## fbp – Fructose-1,6-bisphosphatase class 3 in Staphylococcus aureus

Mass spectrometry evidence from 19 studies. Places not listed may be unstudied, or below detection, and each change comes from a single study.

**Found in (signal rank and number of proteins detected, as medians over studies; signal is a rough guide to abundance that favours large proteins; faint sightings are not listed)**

cultured cells — #420 of 1400 (15 studies, middle half 340 to 450)

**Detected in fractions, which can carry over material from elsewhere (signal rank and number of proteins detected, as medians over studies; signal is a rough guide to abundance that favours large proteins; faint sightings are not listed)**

cultured cells, insoluble fraction — #76 of 600 (1 study)
cultured cells, culture medium — #210 of 800 (1 study)

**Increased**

monensin-resistant mutant 1 vs susceptible parent strain [Staphylococcus aureus USA300 JE2 strains grown in Mueller-Hinton broth]: 1.3× (n=2)
monensin-resistant mutant 4 vs susceptible parent strain [Staphylococcus aureus USA300 JE2 strains grown in Mueller-Hinton broth]: 1.3× (n=2)
6 h vs 3 h of growth [cells of Staphylococcus aureus USA300 LAC grown in TSB]: 8.4× (n=4)
16 h vs 3 h of growth [cells of Staphylococcus aureus USA300 LAC grown in TSB]: 13× (n=4)
16 h vs 3 h of growth [secreted proteins from Staphylococcus aureus USA300 LAC cultures grown in TSB]: 2.5× (n=4)

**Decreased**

500 µM 2,2-dipyridyl (6 h) vs untreated [Staphylococcus aureus USA300 LAC wild-type cells grown in TSB]: 2.2× (n=3)
TiO2 nanotube surface vs plain 3D-printed titanium surface [Staphylococcus aureus NCTC 8325 bacteria adhered to 3D-printed Ti-6Al-4V ELI surfaces for 8 h]: 2× (n=3)